# Os03g0839100 Os03g0839100 protein, Oryza sativa [Q0DLY4]

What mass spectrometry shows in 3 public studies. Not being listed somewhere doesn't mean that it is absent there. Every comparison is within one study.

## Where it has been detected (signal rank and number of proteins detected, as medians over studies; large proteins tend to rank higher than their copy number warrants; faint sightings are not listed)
• seedling  no. 2200 of 4200 (1 study)
• shoot  no. 2400 of 4300 (1 study)
• shoot (Oryza sativa with Rhizoctonia solani)  no. 2500 of 4300 (1 study)
• leaf  no. 4100 of 10000 (1 study)